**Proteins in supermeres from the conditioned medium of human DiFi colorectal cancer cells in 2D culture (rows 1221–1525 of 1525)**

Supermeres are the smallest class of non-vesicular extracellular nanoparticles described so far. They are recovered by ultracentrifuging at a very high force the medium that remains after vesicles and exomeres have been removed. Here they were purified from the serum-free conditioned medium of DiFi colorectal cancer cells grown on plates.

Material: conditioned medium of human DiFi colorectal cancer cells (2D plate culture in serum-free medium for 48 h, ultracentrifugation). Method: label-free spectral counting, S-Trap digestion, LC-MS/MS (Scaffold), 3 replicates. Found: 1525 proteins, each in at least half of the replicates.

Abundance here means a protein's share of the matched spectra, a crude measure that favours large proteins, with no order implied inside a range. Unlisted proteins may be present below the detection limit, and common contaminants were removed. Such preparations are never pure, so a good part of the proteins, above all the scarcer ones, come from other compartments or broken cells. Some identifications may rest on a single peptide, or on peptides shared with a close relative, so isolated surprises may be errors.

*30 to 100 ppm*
• ABRACL [Q9P1F3]
• ACBD3 [Q9H3P7] — usual location: Golgi and mitochondrion
• ACE2 [Q9BYF1] — usual location: secreted and cell membrane
• ACOT2 [P49753] — usual location: mitochondrion
• ACP1 [P24666] — usual location: cytoplasm
• ACSS2 [Q9NR19] — usual location: cytoplasm and cytosol
• ACTR10 [Q9NZ32] — usual location: cytoplasm and cytoskeleton
• ADGRL1 [O94910] — usual location: cell membrane and cell projection
• AFDN [P55196] — usual location: cell junction and adherens junction
• AIMP2 [Q13155] — usual location: cytoplasm and cytosol
• AIP [O00170] — usual location: cytoplasm
• ALDH1B1 [P30837] — usual location: mitochondrion
• ALDH7A1 [P49419] — usual location: cytoplasm and cytosol
• ALYREF [Q86V81] — usual location: nucleus and cytoplasm
• ANXA4 [P09525] — usual location: zymogen granule membrane
• AP2S1 [P53680] — usual location: cell membrane and membrane
• ARFIP1 [P53367] — usual location: Golgi
• ARMH3 [Q5T2E6] — usual location: Golgi and cytoplasm
• ARMT1 [Q9H993]
• ARPC5L [Q9BPX5] — usual location: cytoplasm and cytoskeleton
• ASPH [Q12797] — usual location: endoplasmic reticulum and sarcoplasmic reticulum membrane
• ASPSCR1 [Q9BZE9] — usual location: endomembrane system and endoplasmic reticulum
• ATG7 [O95352] — usual location: cytoplasm and preautophagosomal structure
• ATP6V1B2 [P21281] — usual location: apical cell membrane and melanosome
• B3GALT6 [Q96L58] — usual location: Golgi
• BAG1 [Q99933] — usual location: nucleus and cytoplasm
• BAG5 [Q9UL15]
• BAG6 [P46379] — usual location: cytoplasm and cytosol
• BAZ1B [Q9UIG0] — usual location: nucleus
• BIRC6 [Q9NR09] — usual location: Golgi and endosome
• BLOC1S6 [Q9UL45] — usual location: cytoplasm and membrane
• BRCC3 [P46736] — usual location: nucleus and cytoplasm
• C11orf68 [Q9H3H3]
• C4B [P0C0L5] — usual location: secreted and synapse
• CA11 [O75493] — usual location: secreted
• CANX [P27824] — usual location: endoplasmic reticulum and mitochondrion
• CAT [P04040] — usual location: peroxisome
• CBX1 [P83916] — usual location: nucleus
• CCL15 [Q16663] — usual location: secreted
• CCL24 [O00175] — usual location: secreted
• CD2AP [Q9Y5K6] — usual location: cytoplasm and cytoskeleton
• CDH1 [P12830] — usual location: cell junction and adherens junction
• CFAP20 [Q9Y6A4] — usual location: nucleus and cytoplasm
• CFB [P00751] — usual location: secreted and cell surface
• CIAO1 [O76071] — usual location: cytoplasm
• CLN5 [O75503] — usual location: lysosome and membrane
• CLNS1A [P54105] — usual location: cytoplasm and cytosol
• CNBP [P62633] — usual location: nucleus and cytoplasm
• CNOT9 [Q92600] — usual location: nucleus and cytoplasm
• CNP [P09543] — usual location: membrane and melanosome
• CNPY2 [Q9Y2B0] — usual location: endoplasmic reticulum
• COTL1 [Q14019] — usual location: cytoplasm and cytoskeleton
• CPNE1 [Q99829] — usual location: nucleus and cytoplasm
• CPSF2 [Q9P2I0] — usual location: nucleus
• CPSF3 [Q9UKF6] — usual location: nucleus
• CPSF7 [Q8N684] — usual location: nucleus and cytoplasm
• CSF2RA [P15509] — usual location: cell membrane and secreted
• CTBS [Q01459] — usual location: lysosome
• CTPS1 [P17812] — usual location: cytoplasm and cytosol
• CTPS2 [Q9NRF8]
• CTSF [Q9UBX1] — usual location: lysosome
• CUL5 [Q93034] — usual location: nucleus
• CUTC [Q9NTM9] — usual location: cytoplasm and nucleus
• CXCL16 [Q9H2A7] — usual location: cell membrane and secreted
• CYCS [P99999] — usual location: mitochondrion
• DAZAP1 [Q96EP5] — usual location: cytoplasm and nucleus
• DCBLD2 [Q96PD2] — usual location: membrane
• DCTD [P32321]
• DDX23 [Q9BUQ8] — usual location: nucleus and chromosome
• DHPS [P49366]
• DNAAF10 [Q96MX6] — usual location: dynein axonemal particle
• DNAJC9 [Q8WXX5] — usual location: nucleus and cytoplasm
• DNM1L [O00429] — usual location: cytoplasm and cytosol
• DNM2 [P50570] — usual location: cytoplasm and cytoskeleton
• DRAP1 [Q14919] — usual location: nucleus
• DYM [Q7RTS9] — usual location: cytoplasm and Golgi
• EFNA1 [P20827] — usual location: cell membrane and secreted
• EIF2B3 [Q9NR50] — usual location: cytoplasm and cytosol
• EIF4E [P06730] — usual location: cytoplasm and p-body
• ELOC [Q15369] — usual location: nucleus
• ELP4 [Q96EB1] — usual location: cytoplasm and nucleus
• ENTPD5 [O75356] — usual location: endoplasmic reticulum and secreted
• ENTPD6 [O75354] — usual location: Golgi and secreted
• EPB41L2 [O43491] — usual location: cytoplasm and cytoskeleton
• EPS15 [P42566] — usual location: cytoplasm and cell membrane
• ERAP1 [Q9NZ08] — usual location: endoplasmic reticulum
• ERH [P84090] — usual location: nucleus
• EWSR1 [Q01844] — usual location: nucleus and cytoplasm
• FAM83B [Q5T0W9] — usual location: cytoplasm and membrane
• FARSB [Q9NSD9] — usual location: cytoplasm
• FKBP3 [Q00688] — usual location: nucleus
• FNBP1L [Q5T0N5] — usual location: cytoplasm and cytoskeleton
• FUT2 [Q10981] — usual location: Golgi
• GALT [P07902]
• GCHFR [P30047] — usual location: nucleus and cytoplasm
• GET3 [O43681] — usual location: cytoplasm and endoplasmic reticulum
• GGPS1 [O95749] — usual location: cytoplasm and perinuclear region
• GINS4 [Q9BRT9] — usual location: nucleus and chromosome
• GIT1 [Q9Y2X7] — usual location: cytoplasm and synapse
• GLCE [O94923] — usual location: Golgi
• GLMN [Q92990]
• GLYR1 [Q49A26] — usual location: nucleus and chromosome
• GMFB [P60983]
• GOLGB1 [Q14789] — usual location: Golgi
• GOLPH3 [Q9H4A6] — usual location: Golgi and mitochondrion
• GPA33 [Q99795] — usual location: membrane
• GPS1 [Q13098] — usual location: cytoplasm and nucleus
• GRWD1 [Q9BQ67] — usual location: nucleus and nucleolus
• GSTK1 [Q9Y2Q3] — usual location: peroxisome
• GXYLT1 [Q4G148] — usual location: membrane
• H2AZ2 [Q71UI9] — usual location: nucleus and chromosome
• HEATR5B [Q9P2D3] — usual location: cytoplasm and perinuclear region
• HGS [O14964] — usual location: cytoplasm and early endosome membrane
• HMGB3 [O15347] — usual location: nucleus and chromosome
• HNRNPH2 [P55795] — usual location: nucleus and nucleoplasm
• HNRNPUL1 [Q9BUJ2] — usual location: nucleus
• HSD17B10 [Q99714] — usual location: mitochondrion
• HTRA2 [O43464] — usual location: mitochondrion and endoplasmic reticulum
• HUWE1 [Q7Z6Z7] — usual location: cytoplasm and nucleus
• ICOSLG [O75144] — usual location: cell membrane
• IFI35 [P80217] — usual location: cytoplasm and nucleus
• IGSF8 [Q969P0] — usual location: cell membrane
• IL1R2 [P27930] — usual location: secreted and cell membrane
• IMMT [Q16891] — usual location: mitochondrion
• IMPA1 [P29218] — usual location: cytoplasm
• IMPA2 [O14732] — usual location: cytoplasm
• INPP1 [P49441]
• INPPL1 [O15357] — usual location: cytoplasm and cytosol
• INTS13 [Q9NVM9] — usual location: nucleus and cytoplasm
• IPO4 [Q8TEX9] — usual location: cytoplasm and nucleus
• ISOC2 [Q96AB3] — usual location: cytoplasm and nucleus
• ITPA [Q9BY32] — usual location: cytoplasm
• JMJD7 [P0C870] — usual location: nucleus and cytoplasm
• KIAA0319L [Q8IZA0] — usual location: cytoplasmic granule membrane and Golgi
• KLK11 [Q9UBX7] — usual location: secreted and Golgi
• LACTB2 [Q53H82] — usual location: mitochondrion
• LAMP2 [P13473] — usual location: lysosome and endosome membrane
• LIN7C [Q9NUP9] — usual location: cell membrane and basolateral cell membrane
• LNPEP [Q9UIQ6] — usual location: cell membrane and secreted
• LRP8 [Q14114] — usual location: cell membrane and secreted
• LSAMP [Q13449] — usual location: cell membrane
• LSM4 [Q9Y4Z0] — usual location: nucleus
• LYPLA2 [O95372] — usual location: cytoplasm
• MAN1A2 [O60476] — usual location: Golgi
• MAVS [Q7Z434] — usual location: mitochondrion and peroxisome
• MCM2 [P49736] — usual location: nucleus and chromosome
• MCM3 [P25205] — usual location: nucleus and chromosome
• MCTS1 [Q9ULC4] — usual location: cytoplasm
• MEAK7 [Q6P9B6] — usual location: membrane and cytoplasm
• MGAT2 [Q10469] — usual location: Golgi
• MGAT3 [Q09327] — usual location: Golgi
• MGAT4B [Q9UQ53] — usual location: Golgi
• MIF [P14174] — usual location: secreted and cytoplasm
• MLEC [Q14165] — usual location: endoplasmic reticulum
• MOB1A [Q9H8S9]
• MOB4 [Q9Y3A3] — usual location: cytoplasm and perinuclear region
• MORF4L2 [Q15014] — usual location: nucleus
• MPRIP [Q6WCQ1] — usual location: cytoplasm and cytoskeleton
• MRI1 [Q9BV20] — usual location: nucleus and cytoplasm
• MTA2 [O94776] — usual location: nucleus
• MUC13 [Q9H3R2] — usual location: cell membrane and apical cell membrane
• MYDGF [Q969H8] — usual location: secreted and endoplasmic reticulum
• MYO18A [Q92614] — usual location: Golgi and cytoplasm
• NAGK [Q9UJ70]
• NAXD [Q8IW45] — usual location: mitochondrion
• NCKAP1 [Q9Y2A7] — usual location: cell membrane and cell projection
• NCOA5 [Q9HCD5] — usual location: nucleus
• NEDD8 [Q15843] — usual location: nucleus
• NELFCD [Q8IXH7] — usual location: nucleus
• NHERF1 [O14745] — usual location: cytoplasm and apical cell membrane
• NRBP1 [Q9UHY1] — usual location: cytoplasm and cell cortex
• NUDT14 [O95848] — usual location: cytoplasm
• NUDT19 [A8MXV4] — usual location: peroxisome
• NUDT2 [P50583]
• NUP133 [Q8WUM0] — usual location: nucleus and nuclear pore complex
• NUP155 [O75694] — usual location: nucleus and nuclear pore complex
• NUP37 [Q8NFH4] — usual location: chromosome and centromere
• NUP62 [P37198] — usual location: nucleus and nuclear pore complex
• NXF1 [Q9UBU9] — usual location: nucleus and nucleoplasm
• PACSIN3 [Q9UKS6] — usual location: cytoplasm and cell membrane
• PALD1 [Q9ULE6] — usual location: cytoplasm and cytosol
• PAPSS2 [O95340]
• PAXX [Q9BUH6] — usual location: nucleus and chromosome
• PCSK6 [P29122] — usual location: secreted and endoplasmic reticulum
• PIK3R1 [P27986]
• PIR [O00625] — usual location: nucleus and cytoplasm
• PITPNA [Q00169] — usual location: cytoplasm and nucleus
• PKDCC [Q504Y2] — usual location: secreted and Golgi
• PLA2R1 [Q13018] — usual location: cell membrane and secreted
• POLR2H [P52434] — usual location: nucleus and nucleolus
• PPAT [Q06203]
• PPCS [Q9HAB8]
• PPID [Q08752] — usual location: cytoplasm and nucleus
• PPIH [O43447] — usual location: nucleus and cytoplasm
• PPIL1 [Q9Y3C6] — usual location: nucleus
• PPL [O60437] — usual location: cell junction and desmosome
• PPP2R5D [Q14738] — usual location: cytoplasm and nucleus
• PPP4C [P60510] — usual location: cytoplasm and nucleus
• PPP4R3A [Q6IN85] — usual location: cytoplasm and cytoskeleton
• PPT2 [Q9UMR5] — usual location: lysosome
• PREPL [Q4J6C6] — usual location: cytoplasm and cytosol
• PRKAG1 [P54619]
• PRP4K [Q13523] — usual location: nucleus and chromosome
• PRPF40A [O75400] — usual location: nucleus
• PRRC1 [Q96M27] — usual location: Golgi and cytoplasm
• PSMA2 [P25787] — usual location: cytoplasm and nucleus
• PSMA4 [P25789] — usual location: cytoplasm and nucleus
• PSMA5 [P28066] — usual location: cytoplasm and nucleus
• PSMA7 [O14818] — usual location: cytoplasm and nucleus
• PSMB1 [P20618] — usual location: cytoplasm and nucleus
• PSMB3 [P49720] — usual location: cytoplasm and nucleus
• PSMB6 [P28072] — usual location: cytoplasm and nucleus
• PSMD13 [Q9UNM6]
• PSMD3 [O43242]
• PSMD7 [P51665]
• PSMD9 [O00233]
• PSMG1 [O95456] — usual location: cytoplasm and endoplasmic reticulum
• PSTPIP2 [Q9H939] — usual location: cytoplasm and membrane
• PTGR1 [Q14914] — usual location: cytoplasm
• PTK2 [Q05397] — usual location: cell junction and focal adhesion
• PTPN23 [Q9H3S7] — usual location: nucleus and cytoplasm
• PTPRG [P23470] — usual location: membrane
• QDPR [P09417]
• RAB10 [P61026] — usual location: cytoplasmic vesicle membrane and Golgi
• RAB14 [P61106] — usual location: recycling endosome and early endosome membrane
• RAB6A [P20340] — usual location: Golgi and cytoplasmic vesicle
• RABGGTA [Q92696]
• RAD23B [P54727] — usual location: nucleus and cytoplasm
• RANBP1 [P43487]
• RAVER1 [Q8IY67] — usual location: nucleus and cytoplasm
• RBBP9 [O75884]
• RBM25 [P49756] — usual location: nucleus and cytoplasm
• RBX1 [P62877] — usual location: cytoplasm and nucleus
• RECQL [P46063] — usual location: nucleus
• RFNG [Q9Y644] — usual location: Golgi
• RMDN3 [Q96TC7] — usual location: mitochondrion and cytoplasm
• RPL11 [P62913] — usual location: nucleus and nucleolus
• RPL17 [P18621] — usual location: cytoplasm
• RPL19 [P84098] — usual location: cytoplasm
• RPL21 [P46778] — usual location: cytoplasm and cytosol
• RPL23A [P62750] — usual location: cytoplasm and nucleus
• RPL29 [P47914] — usual location: cytoplasm
• RPL35 [P42766] — usual location: cytoplasm
• RPL38 [P63173] — usual location: cytoplasm
• RPS10 [P46783] — usual location: cytoplasm and nucleus
• RPS11 [P62280] — usual location: cytoplasm and nucleus
• RPS13 [P62277] — usual location: cytoplasm and nucleus
• RPS17 [P08708] — usual location: cytoplasm and nucleus
• RPS18 [P62269] — usual location: cytoplasm
• RPS20 [P60866] — usual location: cytoplasm
• RPS23 [P62266] — usual location: cytoplasm and cytosol
• RPS27 [P42677] — usual location: cytoplasm and nucleus
• RPS28 [P62857] — usual location: cytoplasm and cytosol
• RPS3A [P61247] — usual location: cytoplasm and nucleus
• RPS6 [P62753] — usual location: cytoplasm and nucleus
• RPS9 [P46781] — usual location: cytoplasm and nucleus
• RSPRY1 [Q96DX4] — usual location: secreted
• RTRAF [Q9Y224] — usual location: nucleus and cytoplasm
• RUVBL1 [Q9Y265] — usual location: nucleus and nucleoplasm
• S100A6 [P06703] — usual location: nucleus and cytoplasm
• S100P [P25815] — usual location: nucleus and cytoplasm
• SAFB [Q15424] — usual location: nucleus
• SARS1 [P49591] — usual location: cytoplasm and nucleus
• SDHA [P31040] — usual location: mitochondrion
• SEC24A [O95486] — usual location: cytoplasmic vesicle and copii-coated vesicle membrane
• SEC24B [O95487] — usual location: cytoplasmic vesicle and copii-coated vesicle membrane
• SEMA3G [Q9NS98] — usual location: secreted
• SEPHS2 [Q99611]
• SEPTIN10 [Q9P0V9] — usual location: cytoplasm and cytoskeleton
• SF1 [Q15637] — usual location: nucleus
• SF3B2 [Q13435] — usual location: nucleus
• SH3BGRL3 [Q9H299] — usual location: cytoplasm and cytosol
• SLC39A6 [Q13433] — usual location: cell membrane and cell projection
• SNRNP70 [P08621] — usual location: nucleus and nucleoplasm
• SNRPB2 [P08579] — usual location: nucleus
• SRP72 [O76094] — usual location: cytoplasm and endoplasmic reticulum
• SRP9 [P49458] — usual location: cytoplasm
• STAT1 [P42224] — usual location: cytoplasm and nucleus
• SUMF2 [Q8NBJ7] — usual location: endoplasmic reticulum
• SUMO2 [P61956] — usual location: nucleus and pml body
• TCEA1 [P23193] — usual location: nucleus
• THAP12 [O43422]
• THOC3 [Q96J01] — usual location: nucleus
• THOC5 [Q13769] — usual location: nucleus and cytoplasm
• TJP2 [Q9UDY2] — usual location: cell junction and adherens junction
• TPMT [P51580] — usual location: cytoplasm
• TRIP11 [Q15643] — usual location: Golgi and cytoplasm
• TTLL12 [Q14166] — usual location: cytoplasm and midbody
• TXNDC17 [Q9BRA2] — usual location: cytoplasm
• UAP1 [Q16222] — usual location: cytoplasm and cytosol
• UBE3A [Q05086] — usual location: cytoplasm and nucleus
• UBQLN1 [Q9UMX0] — usual location: cytoplasm and nucleus
• UCHL5 [Q9Y5K5] — usual location: cytoplasm and nucleus
• UFC1 [Q9Y3C8]
• UNC45A [Q9H3U1] — usual location: cytoplasm and perinuclear region
• VAPA [Q9P0L0] — usual location: endoplasmic reticulum and cell membrane
• VEGFA [P15692] — usual location: cytoplasm and nucleus
• VIRMA [Q69YN4] — usual location: nucleus and nucleoplasm
• VPS25 [Q9BRG1] — usual location: cytoplasm and endosome membrane
• VPS45 [Q9NRW7] — usual location: Golgi and endosome membrane
• VTA1 [Q9NP79] — usual location: cytoplasm and endosome membrane
• WDR82 [Q6UXN9] — usual location: nucleus and chromosome
• XPO5 [Q9HAV4] — usual location: nucleus and cytoplasm
• XPOT [O43592] — usual location: nucleus and cytoplasm
• XYLT2 [Q9H1B5] — usual location: Golgi and secreted